## Proteome of human Rh36 embryonal rhabdomyosarcoma cells [1-425 of 4251]

Rh36 is a human cell line derived from embryonal rhabdomyosarcoma, a paediatric cancer of cells that resemble immature skeletal muscle. Control cells were lysed whole and their proteins measured by label-free LC-MS/MS.

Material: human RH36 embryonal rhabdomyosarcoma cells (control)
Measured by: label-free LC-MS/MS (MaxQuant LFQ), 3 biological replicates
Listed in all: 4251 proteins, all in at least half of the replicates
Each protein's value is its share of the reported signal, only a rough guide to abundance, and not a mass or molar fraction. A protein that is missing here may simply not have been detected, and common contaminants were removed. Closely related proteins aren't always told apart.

VIM: 68000 ppm; HSPD1: 23000 ppm; H2BC14/H2BC15/H2BC9/…: 20000 ppm; ACTG1: 17000 ppm; H4C1: 16000 ppm; HSPA5: 13000 ppm; H2AC25/H2AC4: 13000 ppm; ATP5F1B: 11000 ppm; LMNA: 11000 ppm; ATP5F1A: 10000 ppm; HSP90B1: 9500 ppm; PLEC: 9200 ppm; NES: 8900 ppm; HNRNPA2B1: 8000 ppm; H3C1/H3-4/H3-5: 6700 ppm; ANXA2/ANXA2P2: 5800 ppm; H1-2: 5700 ppm; COL3A1: 5600 ppm; HNRNPM: 5600 ppm; NCL: 5500 ppm; TUBB4B: 5400 ppm; LRPPRC: 5300 ppm.
DES: 5300 ppm; TUBA1B: 5300 ppm; LMNB1: 5200 ppm; ANXA6: 5200 ppm; SLC25A6: 5200 ppm; MDH2: 5000 ppm; HSPA8: 4800 ppm; GAPDH: 4500 ppm; EEF1A1/EEF1A1P5: 4500 ppm; NPM1: 4300 ppm; PRKDC: 4300 ppm; PDIA3: 4200 ppm; GANAB: 4200 ppm; CALR: 4100 ppm; P4HB: 4100 ppm; HNRNPA1/HNRNPA1L2: 4100 ppm; HSP90AB1: 4100 ppm; EEF2: 3900 ppm; HNRNPK: 3800 ppm; SERPINH1: 3700 ppm; HSPA9: 3700 ppm; HNRNPC: 3700 ppm.
HNRNPU: 3600 ppm; DHX9: 3400 ppm; LMNB2: 3200 ppm; ENO1: 3200 ppm; SHMT2: 3200 ppm; HADHA: 3100 ppm; CKAP4: 3000 ppm; HNRNPA3: 2800 ppm; PPIA: 2800 ppm; AHNAK: 2800 ppm; NONO: 2800 ppm; SFPQ: 2800 ppm; IMMT: 2700 ppm; PKM: 2700 ppm; PHB2: 2700 ppm; NUMA1: 2600 ppm; PHB1: 2600 ppm; RPN1: 2500 ppm; MYH9: 2500 ppm; CANX: 2400 ppm; VDAC2: 2200 ppm; CLTC: 2100 ppm.
CS: 2100 ppm; DDX5: 2100 ppm; ANXA1: 2100 ppm; ACTN4: 2100 ppm; HNRNPH1: 2100 ppm; PDIA4: 2000 ppm; PARP1: 2000 ppm; CALU: 2000 ppm; SLC25A3: 2000 ppm; ILF3: 2000 ppm; TUFM: 1900 ppm; MATR3: 1900 ppm; HNRNPD: 1900 ppm; RPS4X: 1900 ppm; PRPF8: 1900 ppm; HSP90AA1: 1800 ppm; H2AC7: 1800 ppm; HNRNPL: 1800 ppm; HADHB: 1800 ppm; HSPE1: 1700 ppm; VCP: 1700 ppm; RBMX: 1700 ppm.
SLC25A5: 1600 ppm; XRCC6: 1600 ppm; SYNCRIP: 1600 ppm; GLUD1/GLUD2: 1600 ppm; VDAC1: 1600 ppm; ATP5PO: 1500 ppm; GLS: 1500 ppm; ATP2A2: 1500 ppm; PRKCSH: 1500 ppm; SNRNP200: 1500 ppm; PDIA6: 1500 ppm; SMARCA5: 1400 ppm; RPN2: 1400 ppm; HYOU1: 1400 ppm; HK1: 1400 ppm; FLNC: 1400 ppm; DYNC1H1: 1400 ppm; RPL4: 1400 ppm; LGALS1: 1400 ppm; RPS3A: 1400 ppm; DDX39B: 1300 ppm; SPTBN1: 1300 ppm.
TRIM28: 1300 ppm; TPR: 1300 ppm; FLNA: 1300 ppm; XRCC5: 1300 ppm; KPNB1: 1200 ppm; ACAA2: 1200 ppm; SF3B1: 1200 ppm; PRDX1: 1200 ppm; RPL3: 1200 ppm; DPYSL5: 1200 ppm; YWHAE: 1200 ppm; ACTC1/ACTA1: 1200 ppm; ECH1: 1200 ppm; YWHAQ: 1100 ppm; RAB1A: 1100 ppm; CYCS: 1100 ppm; TPM4: 1100 ppm; TUBB: 1100 ppm; ESYT1: 1100 ppm; LAMB1: 1100 ppm; ACAT1: 1100 ppm; SURF4: 1100 ppm.
CCT2: 1100 ppm; ILF2: 1100 ppm; ATP5PD: 1100 ppm; IGF2R: 1100 ppm; PFN1: 1100 ppm; RPS3: 1100 ppm; KHSRP: 1000 ppm; PTBP1: 1000 ppm; PRDX3: 1000 ppm; TMPO: 1000 ppm; SLC25A24: 1000 ppm; POR: 1000 ppm; NME2: 1000 ppm; SF3B3: 1000 ppm; SPTAN1: 1000 ppm; EIF4A3: 1000 ppm; FSCN1: 1000 ppm; RTN4: 1000 ppm; DDOST: 1000 ppm; DDX21: 1000 ppm; LDHA: 990 ppm; ATP5F1C: 990 ppm.
COLGALT1: 990 ppm; ANXA5: 980 ppm; GPD2: 980 ppm; RPS19: 980 ppm; CALM2: 970 ppm; HNRNPR: 970 ppm; ALDH18A1: 960 ppm; EEF1G: 960 ppm; ACO2: 960 ppm; HSD17B10: 950 ppm; RAB2A: 940 ppm; ALDH1B1: 940 ppm; RCN1: 930 ppm; RANBP2: 930 ppm; CHD4: 930 ppm; CFL1: 920 ppm; PNMA5: 920 ppm; S100A11: 920 ppm; RPL10A: 920 ppm; MYOF: 910 ppm; EFTUD2: 910 ppm; CCT4: 910 ppm.
VAPB: 910 ppm; PLOD3: 910 ppm; SND1: 910 ppm; RPL7: 910 ppm; CHCHD3: 910 ppm; CYB5R3: 900 ppm; MSN: 900 ppm; RPS18: 880 ppm; H2BC21/H2BC3/H2BC17: 880 ppm; GNB1: 880 ppm; VDAC3: 880 ppm; TCP1: 880 ppm; S100A10: 870 ppm; OAT: 870 ppm; RPS13: 860 ppm; ECHS1: 860 ppm; RPS9: 860 ppm; RPS2: 860 ppm; ALDOA: 860 ppm; RPL5: 850 ppm; PCBP1: 850 ppm; CCT5: 850 ppm.
LMAN1: 850 ppm; COMT: 840 ppm; HNRNPDL: 840 ppm; LAMC1: 840 ppm; ERH: 840 ppm; ATAD3B: 840 ppm; IDH2: 840 ppm; LRRC59: 840 ppm; SDHA: 830 ppm; SSB: 820 ppm; RPL13: 820 ppm; RAN: 820 ppm; CCT3: 820 ppm; LONP1: 810 ppm; H2BC1: 810 ppm; SLIRP: 810 ppm; APMAP: 800 ppm; VAPA: 800 ppm; RACK1: 800 ppm; CCT8: 800 ppm; RBM14: 800 ppm; SLC25A13: 790 ppm.
ALYREF: 790 ppm; ATP1A1: 780 ppm; COL14A1: 780 ppm; RAB7A: 780 ppm; RSL1D1: 780 ppm; RPS8: 780 ppm; RPS7: 780 ppm; RPL6: 780 ppm; ATP5PB: 770 ppm; ERLIN2: 770 ppm; RPS5: 770 ppm; SRRM2: 770 ppm; DHX15: 760 ppm; PLOD1: 760 ppm; AGPS: 760 ppm; ERP29: 760 ppm; ERP44: 750 ppm; LDHB: 740 ppm; GTF2I: 740 ppm; PRPF19: 740 ppm; YWHAZ: 740 ppm; HP1BP3: 740 ppm.
AK2: 730 ppm; UQCRC1: 730 ppm; CD44: 730 ppm; PPP1CB: 720 ppm; SF3B2: 720 ppm; RPS16: 720 ppm; H2AZ2/H2AZ1: 710 ppm; RRBP1: 710 ppm; ACADM: 700 ppm; CTSD: 700 ppm; MOGS: 700 ppm; EIF3A: 700 ppm; HSPB1: 700 ppm; RPS10: 690 ppm; GATM: 690 ppm; RPL8: 690 ppm; RBBP7: 690 ppm; ACSL3: 690 ppm; TRAP1: 680 ppm; DDX17: 670 ppm; RPL7A: 670 ppm; UGGT1: 670 ppm.
CCT7: 670 ppm; RPS11: 670 ppm; ASS1: 660 ppm; RPL15: 660 ppm; PSAP: 660 ppm; NUP205: 660 ppm; BAZ1B: 650 ppm; SRSF7: 650 ppm; DLD: 650 ppm; ELAVL1: 640 ppm; FBL: 640 ppm; RPS6: 640 ppm; STT3A: 630 ppm; PGK1: 630 ppm; SRSF1: 630 ppm; RPSA: 630 ppm; EIF4A1: 630 ppm; SERBP1: 630 ppm; CYC1: 630 ppm; GARS1: 620 ppm; MTCH2: 620 ppm; EEF1D: 620 ppm.
HNRNPH3: 610 ppm; TFAM: 610 ppm; STIP1: 600 ppm; UQCRC2: 600 ppm; HMGB1/HMGB1P1: 590 ppm; RPL14: 590 ppm; RPS12: 590 ppm; RPL26: 590 ppm; NUP93: 590 ppm; DLST: 590 ppm; COX4I1: 590 ppm; STOML2: 590 ppm; KHDRBS1: 590 ppm; DDB1: 580 ppm; UBA1: 580 ppm; TIMM44: 580 ppm; SMC3: 570 ppm; SCP2: 570 ppm; TMED10: 570 ppm; RAB11B/RAB11A: 570 ppm; KTN1: 570 ppm; HNRNPUL1: 570 ppm.
FASN: 570 ppm; NOP56: 570 ppm; P3H1: 570 ppm; P4HA1: 560 ppm; RPL32: 560 ppm; PPIB: 560 ppm; TLN1: 560 ppm; RAB10: 550 ppm; TFRC: 550 ppm; GSN: 550 ppm; RPS17: 550 ppm; RPL12: 550 ppm; RPL13A: 540 ppm; RPL27: 540 ppm; SAFB: 540 ppm; TMEM43: 540 ppm; RPS15A: 540 ppm; NNT: 540 ppm; TECR: 530 ppm; SMC1A: 530 ppm; TRA2B: 530 ppm; RPL17: 530 ppm.
FH: 530 ppm; COL12A1: 530 ppm; SFXN3: 520 ppm; RAP1B/RAP1BL: 520 ppm; SPATS2L: 520 ppm; ETFA: 520 ppm; RALY: 520 ppm; ATP5IF1: 520 ppm; NUCB1: 520 ppm; RPLP0: 520 ppm; PABPC1/PABPC3: 520 ppm; FKBP10: 520 ppm; THRAP3: 510 ppm; STMN1: 510 ppm; PNPT1: 510 ppm; DYNLL1: 510 ppm; RAB14: 500 ppm; SAMM50: 500 ppm; UHRF1: 500 ppm; RPL11: 500 ppm; BCAP31: 500 ppm; RPL18: 500 ppm.
OCIAD1: 500 ppm; IDH3A: 500 ppm; ACIN1: 500 ppm; MAP4: 490 ppm; RPL19: 490 ppm; DECR1: 490 ppm; NASP: 480 ppm; SF3A3: 480 ppm; SUN2: 480 ppm; OPA1: 480 ppm; SEC22B: 480 ppm; HSD17B4: 480 ppm; PGAM1: 480 ppm; SET/SETSIP: 480 ppm; OGDH: 480 ppm; RPLP2: 470 ppm; PHGDH: 470 ppm; ACAP2: 470 ppm; MYL6: 470 ppm; RAB6A: 470 ppm; RPS20: 470 ppm; IARS2: 460 ppm.
MACF1: 460 ppm; SLC25A11: 460 ppm; DEK: 460 ppm; TOP1: 460 ppm; NOMO2/NOMO3: 460 ppm; SUN1: 460 ppm; RPL18A: 460 ppm; TMSB10: 460 ppm; SMARCA4: 460 ppm; GNAI2: 460 ppm; PRDX6: 460 ppm; PMPCA: 460 ppm; HNRNPF: 450 ppm; RBBP4: 450 ppm; NUP155: 450 ppm; APEX1: 450 ppm; PTCD1: 450 ppm; RPL28: 450 ppm; AFG3L2: 450 ppm; ETFB: 440 ppm; ANXA11: 440 ppm; HSD17B12: 440 ppm.
PON2: 440 ppm; HSDL2: 440 ppm; SLC3A2: 440 ppm; ATIC: 440 ppm; SNRPD2: 440 ppm; CCT6A: 440 ppm; FUBP3: 440 ppm; TPM3: 440 ppm; LAP3: 430 ppm; RPL22: 430 ppm; YWHAG: 430 ppm; EIF5A/EIF5AL1: 430 ppm; RPL23: 430 ppm; RPL10: 430 ppm; SMARCC1: 430 ppm; ERO1A: 430 ppm; RPL9: 430 ppm; MEST: 430 ppm; RPL35: 420 ppm; ACADVL: 420 ppm; HNRNPAB: 420 ppm; COX5A: 420 ppm.
LRP1: 420 ppm; PARK7: 420 ppm; SPCS2: 420 ppm; COPA: 420 ppm; TOMM40: 420 ppm; S100A13: 410 ppm; RPL27A: 410 ppm.

Besides the usual abundant cytoskeletal, nuclear and chaperone proteins, the muscle intermediate filament desmin and the progenitor filament nestin rank highly, consistent with the myogenic character of rhabdomyosarcoma. Collagen alpha-1(III) and its chaperone SERPINH1 are also abundant, indicating active collagen production by these cells.